Effect of GC7 on nitrogen-starved spe1-deleted yeast

Yeast unable to synthesize polyamines because SPE1 (ornithine decarboxylase) is deleted were nitrogen-starved for 6 hours with or without GC7. GC7 inhibits deoxyhypusine synthase, the spermidine-dependent enzyme that activates translation factor eIF5A by hypusination. The comparison asks what inhibiting this step adds when spermidine synthesis is already blocked.

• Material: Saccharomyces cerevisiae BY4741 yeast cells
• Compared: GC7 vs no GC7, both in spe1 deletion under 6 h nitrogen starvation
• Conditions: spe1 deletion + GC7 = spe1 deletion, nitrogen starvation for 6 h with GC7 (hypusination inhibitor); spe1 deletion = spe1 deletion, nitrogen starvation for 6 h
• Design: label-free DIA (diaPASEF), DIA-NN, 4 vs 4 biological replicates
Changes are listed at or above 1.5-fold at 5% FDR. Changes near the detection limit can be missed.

Of 3425 proteins compared, 22 were higher and 11 lower in “spe1 deletion + GC7” than in “spe1 deletion”.

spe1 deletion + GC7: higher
gene	protein id	fold change	consistent replicates
YRO2	P38079	3.2×	4/4
ALD3	P54114	2.3×	4/4
TKL2	P33315	2.3×	4/4
ARO9	P38840	2.2×	4/4
RTC3	P38804	2×	4/4
NQM1	P53228	1.9×	4/4
PDR15	Q04182	1.9×	4/4
GPP2	P40106	1.9×	4/4
GND2	P53319	1.8×	4/4
CDC14	Q00684	1.8×	4/4
HSP26	P15992	1.7×	4/4
SOL4	P53315	1.7×	4/4
GRE2	Q12068	1.7×	4/4
SUR7	P54003	1.7×	4/4
DAK1	P54838	1.7×	4/4
YPR127W	Q06494	1.6×	4/4
CTT1	P06115	1.6×	4/4
YMR090W	Q04304	1.6×	4/4
ADE17	P38009	1.6×	4/4
TSL1	P38427	1.6×	4/4
RTN2	Q12443	1.5×	4/4
NOG1	Q02892	1.5×	4/4

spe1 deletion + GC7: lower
gene name	accession	fold change	consistent replicates
COX8	P04039	3.9×	4/4
COX13	P32799	3.6×	4/4
COX2	P00410	3.6×	4/4
IAH1	P41734	2.2×	4/4
COX9	P07255	2.1×	4/4
PCS60	P38137	1.8×	4/4
BBC1	P47068	1.7×	4/4
DUR1,2	P32528	1.6×	4/4
ATP7	P30902	1.5×	4/4
SAM1	P10659	1.5×	4/4
GPM1	P00950	1.5×	4/4

Stress-responsive proteins such as catalase CTT1, TSL1, HSP26 and GRE2 rise with GC7, together with pentose phosphate pathway enzymes (GND2 and SOL4 of the oxidative branch, and the transaldolase NQM1). Several cytochrome c oxidase subunits (COX2, COX8, COX9, COX13) fall, pointing to reduced respiratory complex IV.